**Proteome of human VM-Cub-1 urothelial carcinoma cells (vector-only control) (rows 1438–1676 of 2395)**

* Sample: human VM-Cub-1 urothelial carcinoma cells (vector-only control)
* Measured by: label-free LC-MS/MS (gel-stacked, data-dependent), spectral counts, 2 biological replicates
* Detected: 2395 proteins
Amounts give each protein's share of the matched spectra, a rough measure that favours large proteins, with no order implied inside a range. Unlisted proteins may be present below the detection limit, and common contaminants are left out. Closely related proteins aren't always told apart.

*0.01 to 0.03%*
AARS2 (Alanine--tRNA ligase, mitochondrial) [Q5JTZ9]; ADH5 (Alcohol dehydrogenase class-3) [P11766]; AKAP1 (A-kinase anchor protein 1, mitochondrial) [Q92667]; ALDH1L2 (Mitochondrial 10-formyltetrahydrofolate dehydrogenase) [Q3SY69]; AP1M2 (AP-1 complex subunit mu-2) [Q9Y6Q5]; AP2A2 (AP-2 complex subunit alpha-2) [O94973]; APRT (Adenine phosphoribosyltransferase) [P07741]; ARFGAP2 (ADP-ribosylation factor GTPase-activating protein 2) [Q8N6H7]; ARHGAP1 (Rho GTPase-activating protein 1) [Q07960]; ARHGDIA (Rho GDP-dissociation inhibitor 1) [P52565]; ARL1 (ADP-ribosylation factor-like protein 1) [P40616]; ARPC3 (Actin-related protein 2/3 complex subunit 3) [O15145]; ASCC2 (Activating signal cointegrator 1 complex subunit 2) [Q9H1I8]; ATP5MK (ATP synthase F(0) complex subunit k, mitochondrial) [Q96IX5]; AURKB (Aurora kinase B) [Q96GD4]; BCAT2 (Branched-chain-amino-acid aminotransferase, mitochondrial) [O15382]; BCCIP (BRCA2 and CDKN1A-interacting protein) [Q9P287]; BCKDHB (2-oxoisovalerate dehydrogenase subunit beta, mitochondrial) [P21953]; BTF3 (Transcription factor BTF3) [P20290]; BUD31 (Protein BUD31 homolog) [P41223]; CALM1 (Calmodulin-1) [P0DP23]; CAPRIN1 (Caprin-1) [Q14444]; CARS1 (Cysteine--tRNA ligase, cytoplasmic) [P49589]; CAV2 (Caveolin-2) [P51636]; CBX3 (Chromobox protein homolog 3) [Q13185]; CD44 (CD44 antigen) [P16070]; CELF1 (CUGBP Elav-like family member 1) [Q92879].
CIAPIN1 (Anamorsin) [Q6FI81]; CIRBP (Cold-inducible RNA-binding protein) [Q14011]; CMAS (N-acylneuraminate cytidylyltransferase) [Q8NFW8]; CNBP (CCHC-type zinc finger nucleic acid binding protein) [P62633]; CNPY2 (Protein canopy homolog 2) [Q9Y2B0]; COX11 (Cytochrome c oxidase assembly protein COX11, mitochondrial) [Q9Y6N1]; COX5B (Cytochrome c oxidase subunit 5B, mitochondrial) [P10606]; CSTF1 (Cleavage stimulation factor subunit 1) [Q05048]; CWC27 (Spliceosome-associated protein CWC27 homolog) [Q6UX04]; CYRIB (CYFIP-related Rac1 interactor B) [Q9NUQ9]; DDR1 (Epithelial discoidin domain-containing receptor 1) [Q08345]; DDX47 (Probable ATP-dependent RNA helicase DDX47) [Q9H0S4]; DHCR7 (7-dehydrocholesterol reductase) [Q9UBM7]; DHODH (Dihydroorotate dehydrogenase (quinone), mitochondrial) [Q02127]; DIPK2A (Divergent protein kinase domain 2A) [Q8NDZ4]; DIS3 (Exosome complex exonuclease RRP44) [Q9Y2L1]; DKC1 (H/ACA ribonucleoprotein complex subunit DKC1) [O60832]; DNAJC7 (DnaJ homolog subfamily C member 7) [Q99615]; DPYSL2 (Dihydropyrimidinase-related protein 2) [Q16555]; DYNC1LI1 (Cytoplasmic dynein 1 light intermediate chain 1) [Q9Y6G9]; EED (Polycomb protein EED) [O75530]; EFR3A (Protein EFR3 homolog A) [Q14156]; EHD1 (EH domain-containing protein 1) [Q9H4M9]; EIF1AY (Eukaryotic translation initiation factor 1A, Y-chromosomal) [O14602]; EMD (Emerin) [P50402]; EPHX1 (Epoxide hydrolase 1) [P07099]; ERH (Enhancer of rudimentary homolog) [P84090].
ERLIN2 (Erlin-2) [O94905]; ESF1 (ESF1 homolog) [Q9H501]; ETHE1 (Persulfide dioxygenase ETHE1, mitochondrial) [O95571]; EVPL (Envoplakin) [Q92817]; EXOC2 (Exocyst complex component 2) [Q96KP1]; EXOC4 (Exocyst complex component 4) [Q96A65]; EXOSC8 (Exosome complex component RRP43) [Q96B26]; F11R (Junctional adhesion molecule A) [Q9Y624]; FAHD1 (Oxaloacetate tautomerase FAHD1, mitochondrial) [Q6P587]; FIP1L1 (Pre-mRNA 3'-end-processing factor FIP1) [Q6UN15]; FPGS (Folylpolyglutamate synthase, mitochondrial) [Q05932]; FTH1 (Ferritin heavy chain) [P02794]; GAPVD1 (GTPase-activating protein and VPS9 domain-containing protein 1) [Q14C86]; GARS1 (Glycine--tRNA ligase) [P41250]; GATAD2A (Transcriptional repressor p66-alpha) [Q86YP4]; GNPAT (Dihydroxyacetone phosphate acyltransferase) [O15228]; GOLT1B (Vesicle transport protein GOT1B) [Q9Y3E0]; GTF2H1 (General transcription factor IIH subunit 1) [P32780]; GTF3C2 (General transcription factor 3C polypeptide 2) [Q8WUA4]; H1-5 (Histone H1.5) [P16401]; HAX1 (HCLS1-associated protein X-1) [O00165]; HDHD5 (Haloacid dehalogenase-like hydrolase domain-containing 5) [Q9BXW7]; HIBADH (3-hydroxyisobutyrate dehydrogenase, mitochondrial) [P31937]; HLA-A (HLA class I histocompatibility antigen, A alpha chain) [P04439]; HLA-C (HLA class I histocompatibility antigen, C alpha chain) [P10321]; HM13 (Signal peptide peptidase) [Q8TCT9]; HMGCS1 (Hydroxymethylglutaryl-CoA synthase, cytoplasmic) [Q01581].
ILVBL (2-hydroxyacyl-CoA lyase 2) [A1L0T0]; INTS14 (Integrator complex subunit 14) [Q96SY0]; INTS3 (Integrator complex subunit 3) [Q68E01]; INTS5 (Integrator complex subunit 5) [Q6P9B9]; INTS7 (Integrator complex subunit 7) [Q9NVH2]; IST1 (IST1 homolog) [P53990]; KDELR2 (ER lumen protein-retaining receptor 2) [P33947]; KHDRBS1 (KH domain-containing, RNA-binding, signal transduction-associated protein 1) [Q07666]; KIF23 (Kinesin-like protein KIF23) [Q02241]; LAMA5 (Laminin subunit alpha-5) [O15230]; LAMP1 (Lysosome-associated membrane glycoprotein 1) [P11279]; LAMP2 (Lysosome-associated membrane glycoprotein 2) [P13473]; LARP4 (La-related protein 4) [Q71RC2]; LASP1 (LIM and SH3 domain protein 1) [Q14847]; LGALS3 (Galectin-3) [P17931]; LNPEP (Leucyl-cystinyl aminopeptidase) [Q9UIQ6]; LOXL4 (Lysyl oxidase homolog 4) [Q96JB6]; LRRC1 (Leucine-rich repeat-containing protein 1) [Q9BTT6]; LSM12 (Protein LSM12) [Q3MHD2]; LUC7L3 (Luc7-like protein 3) [O95232]; LYPLA1 (Acyl-protein thioesterase 1) [O75608]; MACF1 (Microtubule-actin cross-linking factor 1, isoforms 1/2/3/4/5) [Q9UPN3]; MAOB (Amine oxidase [flavin-containing] B) [P27338]; MAP4 (Microtubule-associated protein 4) [P27816]; MAVS (Mitochondrial antiviral-signaling protein) [Q7Z434]; ME1 (NADP-dependent malic enzyme) [P48163]; MGME1 (Mitochondrial genome maintenance exonuclease 1) [Q9BQP7].
MGST3 (Glutathione S-transferase 3, mitochondrial) [O14880]; MICOS13 (MICOS complex subunit MIC13) [Q5XKP0]; MIPEP (Mitochondrial intermediate peptidase) [Q99797]; MMUT (Methylmalonyl-CoA mutase, mitochondrial) [P22033]; MNAT1 (CDK-activating kinase assembly factor MAT1) [P51948]; MPHOSPH10 (U3 small nucleolar ribonucleoprotein protein MPP10) [O00566]; MRPL11 (Large ribosomal subunit protein uL11m) [Q9Y3B7]; MRPL12 (Large ribosomal subunit protein bL12m) [P52815]; MRPL17 (Large ribosomal subunit protein bL17m) [Q9NRX2]; MRPL4 (Large ribosomal subunit protein uL4m) [Q9BYD3]; MRPL48 (Large ribosomal subunit protein mL48) [Q96GC5]; MRPS2 (Small ribosomal subunit protein uS2m) [Q9Y399]; MRPS35 (Small ribosomal subunit protein mS35) [P82673]; MRPS9 (Small ribosomal subunit protein uS9m) [P82933]; MSH6 (DNA mismatch repair protein Msh6) [P52701]; MTAP (S-methyl-5'-thioadenosine phosphorylase) [Q13126]; MTERF3 (Transcription termination factor 3, mitochondrial) [Q96E29]; MTO1 (5-taurinomethyluridine-[tRNA] synthase subunit MTO1, mitochondrial) [Q9Y2Z2]; MTX1 (Metaxin-1) [Q13505]; MTX2 (Metaxin-2) [O75431]; NAPRT (Nicotinate phosphoribosyltransferase) [Q6XQN6]; NBAS (NBAS subunit of NRZ tethering complex) [A2RRP1]; NCKAP1 (Nck-associated protein 1) [Q9Y2A7]; NDUFA6 (NADH dehydrogenase [ubiquinone] 1 alpha subcomplex subunit 6) [P56556]; NDUFAF7 (Protein arginine methyltransferase NDUFAF7, mitochondrial) [Q7L592]; NDUFB3 (NADH dehydrogenase [ubiquinone] 1 beta subcomplex subunit 3) [O43676]; NDUFB4 (NADH dehydrogenase [ubiquinone] 1 beta subcomplex subunit 4) [O95168].
NME3 (Nucleoside diphosphate kinase 3) [Q13232]; NRP2 (Neuropilin-2) [O60462]; OLA1 (Obg-like ATPase 1) [Q9NTK5]; OSBPL9 (Oxysterol-binding protein-related protein 9) [Q96SU4]; P3H1 (Prolyl 3-hydroxylase 1) [Q32P28]; PAK1IP1 (p21-activated protein kinase-interacting protein 1) [Q9NWT1]; PARL (Presenilin-associated rhomboid-like protein, mitochondrial) [Q9H300]; PAXBP1 (PAX3- and PAX7-binding protein 1) [Q9Y5B6]; PBRM1 (Protein polybromo-1) [Q86U86]; PDAP1 (28 kDa heat- and acid-stable phosphoprotein) [Q13442]; PDP1 ([Pyruvate dehydrogenase [acetyl-transferring]]-phosphatase 1, mitochondrial) [Q9P0J1]; PFN2 (Profilin-2) [P35080]; PGM2 (Phosphopentomutase) [Q96G03]; PIGU (GPI-anchor transamidase component PIGU) [Q9H490]; PLCD3 (1-phosphatidylinositol 4,5-bisphosphate phosphodiesterase delta-3) [Q8N3E9]; PLRG1 (Pleiotropic regulator 1) [O43660]; PLSCR1 (Phospholipid scramblase 1) [O15162]; POLG (DNA polymerase subunit gamma-1) [P54098]; POLR1B (DNA-directed RNA polymerase I subunit RPA2) [Q9H9Y6]; POLR2E (DNA-directed RNA polymerases I, II, and III subunit RPABC1) [P19388]; PON2 (Serum paraoxonase/arylesterase 2) [Q15165]; PPA1 (Inorganic pyrophosphatase) [Q15181]; PPIG (Peptidyl-prolyl cis-trans isomerase G) [Q13427]; PPIL4 (Peptidyl-prolyl cis-trans isomerase-like 4) [Q8WUA2]; PPME1 (Protein phosphatase methylesterase 1) [Q9Y570]; PPP1R8 (Nuclear inhibitor of protein phosphatase 1) [Q12972]; PPT1 (Palmitoyl-protein thioesterase 1) [P50897].
PRCP (Lysosomal Pro-X carboxypeptidase) [P42785]; PRKCI (Protein kinase C iota type) [P41743]; PRKRA (Interferon-inducible double-stranded RNA-dependent protein kinase activator A) [O75569]; PROCR (Endothelial protein C receptor) [Q9UNN8]; PRORP (Mitochondrial ribonuclease P catalytic subunit) [O15091]; PSMB5 (Proteasome subunit beta type-5) [P28074]; PSMG1 (Proteasome assembly chaperone 1) [O95456]; PTGS1 (Prostaglandin G/H synthase 1) [P23219]; PTK7 (Inactive tyrosine-protein kinase 7) [Q13308]; PTPMT1 (Phosphatidylglycerophosphatase and protein-tyrosine phosphatase 1) [Q8WUK0]; PTPRF (Receptor-type tyrosine-protein phosphatase F) [P10586]; PTPRK (Receptor-type tyrosine-protein phosphatase kappa) [Q15262]; PURB (Transcriptional regulator protein Pur-beta) [Q96QR8]; PUS7 (Pseudouridylate synthase 7 homolog) [Q96PZ0]; QTRT2 (Queuine tRNA-ribosyltransferase accessory subunit 2) [Q9H974]; RAB32 (Ras-related protein Rab-32) [Q13637]; RABGAP1 (Rab GTPase-activating protein 1) [Q9Y3P9]; RALA (Ras-related protein Ral-A) [P11233]; RAP1GDS1 (Rap1 GTPase-GDP dissociation stimulator 1) [P52306]; RBFOX2 (RNA binding protein fox-1 homolog 2) [O43251]; RBM45 (RNA-binding protein 45) [Q8IUH3]; RCN1 (Reticulocalbin-1) [Q15293]; RCN2 (Reticulocalbin-2) [Q14257]; RFC3 (Replication factor C subunit 3) [P40938]; RFC4 (Replication factor C subunit 4) [P35249]; RFC5 (Replication factor C subunit 5) [P40937]; RHOB (Rho-related GTP-binding protein RhoB) [P62745].
RIC8A (Chaperone Ric-8A) [Q9NPQ8]; RIDA (2-iminobutanoate/2-iminopropanoate deaminase) [P52758]; RIOX2 (Ribosomal oxygenase 2) [Q8IUF8]; RPL18 (Large ribosomal subunit protein eL18) [Q07020]; RPL24 (Large ribosomal subunit protein eL24) [P83731]; RPL28 (Large ribosomal subunit protein eL28) [P46779]; RPL37A (Large ribosomal subunit protein eL43) [P61513]; RPL7L1 (Ribosomal protein uL30-like) [Q6DKI1]; RPS6KA3 (Ribosomal protein S6 kinase alpha-3) [P51812]; S100A2 (Protein S100-A2) [P29034]; SARS1 (Serine--tRNA ligase, cytoplasmic) [P49591]; SDR39U1 (Epimerase family protein SDR39U1) [Q9NRG7]; SEC61A1 (Protein transport protein Sec61 subunit alpha isoform 1) [P61619]; SERBP1 (SERPINE1 mRNA-binding protein 1) [Q8NC51]; SF3B4 (Splicing factor 3B subunit 4) [Q15427]; SLC35B2 (Adenosine 3'-phospho 5'-phosphosulfate transporter 1) [Q8TB61]; SLC44A2 (Choline transporter-like protein 2) [Q8IWA5]; SLC4A7 (Sodium bicarbonate cotransporter 3) [Q9Y6M7]; SMPD4 (Sphingomyelin phosphodiesterase 4) [Q9NXE4]; SPCS2 (Signal peptidase complex subunit 2) [Q15005]; SPCS3 (Signal peptidase complex subunit 3) [P61009]; SRM (Spermidine synthase) [P19623]; SRP54 (Signal recognition particle subunit SRP54) [P61011]; SSH3 (Protein phosphatase Slingshot homolog 3) [Q8TE77]; STX5 (Syntaxin-5) [Q13190]; TAF6 (Transcription initiation factor TFIID subunit 6) [P49848]; TFB1M (Dimethyladenosine transferase 1, mitochondrial) [Q8WVM0].
TFB2M (Dimethyladenosine transferase 2, mitochondrial) [Q9H5Q4]; THOC3 (THO complex subunit 3) [Q96J01]; THOC6 (THO complex subunit 6) [Q86W42]; TM9SF1 (Transmembrane 9 superfamily member 1) [O15321]; TMED9 (Transmembrane emp24 domain-containing protein 9) [Q9BVK6]; TNFRSF21 (Tumor necrosis factor receptor superfamily member 21) [O75509]; TOMM34 (Mitochondrial import receptor subunit TOM34) [Q15785]; TOP1 (DNA topoisomerase 1) [P11387]; TOP2B (DNA topoisomerase 2-beta) [Q02880]; TUBG1 (Tubulin gamma-1 chain) [P23258]; TXNRD1 (Thioredoxin reductase 1, cytoplasmic) [Q16881]; UAP1 (UDP-N-acetylhexosamine pyrophosphorylase) [Q16222]; UBA2 (SUMO-activating enzyme subunit 2) [Q9UBT2]; UBA6 (Ubiquitin-like modifier-activating enzyme 6) [A0AVT1]; UGDH (UDP-glucose 6-dehydrogenase) [O60701]; USP15 (Ubiquitin carboxyl-terminal hydrolase 15) [Q9Y4E8]; UTP18 (U3 small nucleolar RNA-associated protein 18 homolog) [Q9Y5J1]; UTP25 (U3 small nucleolar RNA-associated protein 25 homolog) [Q68CQ4]; VAC14 (Protein VAC14 homolog) [Q08AM6]; WDR82 (WD repeat-containing protein 82) [Q6UXN9]; YBX1 (Y-box-binding protein 1) [P67809]; YES1 (Tyrosine-protein kinase Yes) [P07947]; ZFPL1 (Zinc finger protein-like 1) [O95159].